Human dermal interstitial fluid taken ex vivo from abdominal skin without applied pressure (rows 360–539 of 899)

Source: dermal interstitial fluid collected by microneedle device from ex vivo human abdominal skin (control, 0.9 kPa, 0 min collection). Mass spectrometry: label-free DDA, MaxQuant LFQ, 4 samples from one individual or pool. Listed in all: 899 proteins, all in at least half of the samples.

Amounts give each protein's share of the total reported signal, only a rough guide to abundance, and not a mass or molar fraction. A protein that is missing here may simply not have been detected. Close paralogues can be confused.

• RPLP2 Large ribosomal subunit protein P2 | 150 ppm
• AHCY Adenosylhomocysteinase | 150 ppm
• CARHSP1 Calcium-regulated heat-stable protein 1 | 150 ppm
• DDAH2 Putative hydrolase DDAH2 | 150 ppm
• IGLV3-10 Immunoglobulin lambda variable 3-10 | 150 ppm
• IL1RN Interleukin-1 receptor antagonist protein | 150 ppm
• RAD23A UV excision repair protein RAD23 homolog A | 140 ppm
• CAPZB F-actin-capping protein subunit beta | 140 ppm
• GANAB Neutral alpha-glucosidase AB | 140 ppm
• APEX1 DNA repair nuclease/redox regulator APEX1 | 140 ppm
• NPC2 NPC intracellular cholesterol transporter 2 | 140 ppm
• C4BPA C4b-binding protein alpha chain | 140 ppm
• CALU Calumenin | 140 ppm
• PYCARD Apoptosis-associated speck-like protein containing a CARD | 140 ppm
• H1-5 Histone H1.5 | 140 ppm
• S100A7 Protein S100-A7 | 140 ppm
• USP5 Ubiquitin carboxyl-terminal hydrolase 5 | 140 ppm
• ACO2 Aconitate hydratase, mitochondrial | 140 ppm
• C5 Complement C5 | 140 ppm
• DCD Dermcidin | 140 ppm
• ENOPH1 Enolase-phosphatase E1 | 140 ppm
• AAMDC Mth938 domain-containing protein | 140 ppm
• RAB1B Ras-related protein Rab-1B | 140 ppm
• ABRACL Costars family protein ABRACL | 140 ppm
• KRT5 Keratin, type II cytoskeletal 5 | 140 ppm
• VPS26A Vacuolar protein sorting-associated protein 26A | 140 ppm
• GMFB Glia maturation factor beta | 130 ppm
• S100A11 Protein S100-A11 | 130 ppm
• HDGF Hepatoma-derived growth factor | 130 ppm
• PPIB Peptidyl-prolyl cis-trans isomerase B | 130 ppm
• TYMP Thymidine phosphorylase | 130 ppm
• GPNMB Transmembrane glycoprotein NMB | 130 ppm
• TUBB Tubulin beta chain | 130 ppm
• LGALSL Galectin-related protein | 130 ppm
• PAFAH1B1 Platelet-activating factor acetylhydrolase IB subunit beta | 130 ppm
• VCP Transitional endoplasmic reticulum ATPase | 130 ppm
• GSS Glutathione synthetase | 130 ppm
• VASN Vasorin | 130 ppm
• DSG1 Desmoglein-1 | 130 ppm
• COL6A3 Collagen alpha-3(VI) chain | 120 ppm
• ALYREF THO complex subunit 4 | 120 ppm
• CHCHD2/CHCHD2P9 Coiled-coil-helix-coiled-coil-helix domain-containing protein 2 | 120 ppm
• PCBD1 Pterin-4-alpha-carbinolamine dehydratase | 120 ppm
• CTSS Cathepsin S | 120 ppm
• C2 Complement C2 | 120 ppm
• HRG Histidine-rich glycoprotein | 120 ppm
• IGLV6-57 Immunoglobulin lambda variable 6-57 | 120 ppm
• NSFL1C NSFL1 cofactor p47 | 120 ppm
• FKBP2 Peptidyl-prolyl cis-trans isomerase FKBP2 | 120 ppm
• GNPDA1 Glucosamine-6-phosphate deaminase 1 | 120 ppm
• QDPR Dihydropteridine reductase | 120 ppm
• KRT14 Keratin, type I cytoskeletal 14 | 120 ppm
• ATOX1 Copper transport protein ATOX1 | 120 ppm
• RCN1 Reticulocalbin-1 | 120 ppm
• NUDT5 ADP-sugar pyrophosphatase | 110 ppm
• ATIC Bifunctional purine biosynthesis protein ATIC | 110 ppm
• AKR7A2 Aflatoxin B1 aldehyde reductase member 2 | 110 ppm
• CTSB Cathepsin B | 110 ppm
• KCTD12 BTB/POZ domain-containing protein KCTD12 | 110 ppm
• RAB7A Ras-related protein Rab-7a | 110 ppm
• UCHL1 Ubiquitin carboxyl-terminal hydrolase isozyme L1 | 110 ppm
• GAA Lysosomal alpha-glucosidase | 110 ppm
• SSB Lupus La protein | 110 ppm
• CTSZ Cathepsin Z | 110 ppm
• SCRN2 Secernin-2 | 110 ppm
• BPNT1 3'(2'),5'-bisphosphate nucleotidase 1 | 110 ppm
• ACTR2 Actin-related protein 2 | 110 ppm
• PTPA Serine/threonine-protein phosphatase 2A activator | 110 ppm
• WARS1 Tryptophan--tRNA ligase, cytoplasmic | 110 ppm
• C8G Complement component C8 gamma chain | 110 ppm
• GDI1 Rab GDP dissociation inhibitor alpha | 110 ppm
• ARPC2 Actin-related protein 2/3 complex subunit 2 | 110 ppm
• SERPINB12 Serpin B12 | 110 ppm
• COTL1 Coactosin-like protein | 100 ppm
• NANS N-acetylneuraminate-9-phosphate synthase | 100 ppm
• IGKV1-5 Immunoglobulin kappa variable 1-5 | 100 ppm
• CD163 Scavenger receptor cysteine-rich type 1 protein M130 | 100 ppm
• TGM3 Protein-glutamine gamma-glutamyltransferase E | 100 ppm
• F12 Coagulation factor XII | 100 ppm
• ALDH7A1 Alpha-aminoadipic semialdehyde dehydrogenase | 100 ppm
• GOT1 Aspartate aminotransferase, cytoplasmic | 100 ppm
• PI16 Peptidase inhibitor 16 | 100 ppm
• ABHD14B Putative protein-lysine deacylase ABHD14B | 100 ppm
• IGLV3-9 Immunoglobulin lambda variable 3-9 | 100 ppm
• FLG2 Filaggrin-2 | 100 ppm
• LAD1 Ladinin-1 | 100 ppm
• CAVIN1 Caveolae-associated protein 1 | 100 ppm
• PGD 6-phosphogluconate dehydrogenase, decarboxylating | 100 ppm
• ANP32B Acidic leucine-rich nuclear phosphoprotein 32 family member B | 100 ppm
• DNPH1 5-hydroxymethyl-dUMP N-hydrolase | 100 ppm
• NAGA Alpha-N-acetylgalactosaminidase | 100 ppm
• GUK1 Guanylate kinase | 99 ppm
• DSC1 Desmocollin-1 | 99 ppm
• C11orf54 Ester hydrolase C11orf54 | 98 ppm
• HSPB6 Heat shock protein beta-6 | 98 ppm
• PSMB3 Proteasome subunit beta type-3 | 98 ppm
• DDAH1 N(G),N(G)-dimethylarginine dimethylaminohydrolase 1 | 98 ppm
• CFI Complement factor I | 97 ppm
• DDX39B/DDX39A Spliceosome RNA helicase DDX39B | 97 ppm
• PPP1CB Serine/threonine-protein phosphatase PP1-beta catalytic subunit | 97 ppm
• FAHD1 Oxaloacetate tautomerase FAHD1, mitochondrial | 97 ppm
• GM2A Ganglioside GM2 activator | 96 ppm
• CYB5R2 NADH-cytochrome b5 reductase 2 | 96 ppm
• FBLN1 Fibulin-1 | 95 ppm
• CST6 Cystatin-M | 95 ppm
• DPP3 Dipeptidyl peptidase 3 | 95 ppm
• GLUD1/GLUD2 Glutamate dehydrogenase 1, mitochondrial | 95 ppm
• STMN1 Stathmin | 95 ppm
• EML2 Echinoderm microtubule-associated protein-like 2 | 94 ppm
• TUBB4B/TUBB4A Tubulin beta-4B chain | 94 ppm
• CFHR1 Complement factor H-related protein 1 | 94 ppm
• RCN3 Reticulocalbin-3 | 94 ppm
• C1QC Complement C1q subcomponent subunit C | 93 ppm
• CNPY2 Protein canopy homolog 2 | 92 ppm
• CBR3 Carbonyl reductase [NADPH] 3 | 92 ppm
• ARPC4 Actin-related protein 2/3 complex subunit 4 | 92 ppm
• DNAJC8 DnaJ homolog subfamily C member 8 | 91 ppm
• IGHD Immunoglobulin heavy constant delta | 91 ppm
• SEPTIN2 Septin-2 | 90 ppm
• SORD Sorbitol dehydrogenase | 90 ppm
• PSMA2 Proteasome subunit alpha type-2 | 89 ppm
• HSPD1 60 kDa heat shock protein, mitochondrial | 89 ppm
• COL6A1 Collagen alpha-1(VI) chain | 89 ppm
• NT5C 5'(3')-deoxyribonucleotidase, cytosolic type | 88 ppm
• ISOC2 Isochorismatase domain-containing protein 2 | 88 ppm
• SARS1 Serine--tRNA ligase, cytoplasmic | 86 ppm
• NAGK N-acetyl-D-glucosamine kinase | 86 ppm
• CDC5L Cell division cycle 5-like protein | 86 ppm
• GBE1 1,4-alpha-glucan-branching enzyme | 86 ppm
• TPT1 Translationally-controlled tumor protein | 86 ppm
• MPI Mannose-6-phosphate isomerase | 86 ppm
• PPA1 Inorganic pyrophosphatase | 86 ppm
• PSMA4 Proteasome subunit alpha type-4 | 85 ppm
• PCBP1 Poly(rC)-binding protein 1 | 85 ppm
• ACAP2 Arf-GAP with coiled-coil, ANK repeat and PH domain-containing protein 2 | 85 ppm
• GMFG Glia maturation factor gamma | 85 ppm
• EIF6 Eukaryotic translation initiation factor 6 | 85 ppm
• YWHAH 14-3-3 protein eta | 84 ppm
• C1QB Complement C1q subcomponent subunit B | 84 ppm
• CNN1 Calponin-1 | 84 ppm
• GSTM2 Glutathione S-transferase Mu 2 | 83 ppm
• SNCG Gamma-synuclein | 82 ppm
• CS Citrate synthase, mitochondrial | 82 ppm
• EHD2 EH domain-containing protein 2 | 82 ppm
• ADK Adenosine kinase | 82 ppm
• PPP1R14B Protein phosphatase 1 regulatory subunit 14B | 81 ppm
• RNASE1 Ribonuclease pancreatic | 81 ppm
• HOPX Homeodomain-only protein | 81 ppm
• NAP1L1 Nucleosome assembly protein 1-like 1 | 81 ppm
• NME1 Nucleoside diphosphate kinase A | 81 ppm
• MYDGF Myeloid-derived growth factor | 80 ppm
• LSM3 U6 snRNA-associated Sm-like protein LSm3 | 80 ppm
• VCAN Versican core protein | 80 ppm
• UBA2 SUMO-activating enzyme subunit 2 | 80 ppm
• ANXA5 Annexin A5 | 79 ppm
• PSMA6 Proteasome subunit alpha type-6 | 79 ppm
• PPP1R7 Protein phosphatase 1 regulatory subunit 7 | 79 ppm
• PIP Prolactin-inducible protein | 78 ppm
• HSPA4 Heat shock 70 kDa protein 4 | 77 ppm
• CZIB CXXC motif containing zinc binding protein | 77 ppm
• HNRNPM Heterogeneous nuclear ribonucleoprotein M | 77 ppm
• UBE2V2/UBE2V1 Ubiquitin-conjugating enzyme E2 variant 2 | 77 ppm
• H2AC14/H2AC12/H2AJ/… Histone H2A type 1-J | 76 ppm
• MYLK Myosin light chain kinase, smooth muscle | 76 ppm
• SH3D19 SH3 domain-containing protein 19 | 76 ppm
• PSMA1 Proteasome subunit alpha type-1 | 76 ppm
• XPNPEP1 Xaa-Pro aminopeptidase 1 | 76 ppm
• IGKV1-17 Immunoglobulin kappa variable 1-17 | 76 ppm
• GGH Gamma-glutamyl hydrolase | 76 ppm
• ANP32E Acidic leucine-rich nuclear phosphoprotein 32 family member E | 75 ppm
• DMKN Dermokine | 75 ppm
• ME1 NADP-dependent malic enzyme | 75 ppm
• RTL9 Retrotransposon Gag-like protein 9 | 75 ppm
• CPN2 Carboxypeptidase N subunit 2 | 74 ppm
• CAPZA1 F-actin-capping protein subunit alpha-1 | 74 ppm
• ARF1/ARF3 ADP-ribosylation factor 1 | 74 ppm
• EIF4B Eukaryotic translation initiation factor 4B | 74 ppm
• CDH1 Cadherin-1 | 74 ppm
• PDIA6 Protein disulfide-isomerase A6 | 74 ppm
• PREP Prolyl endopeptidase | 74 ppm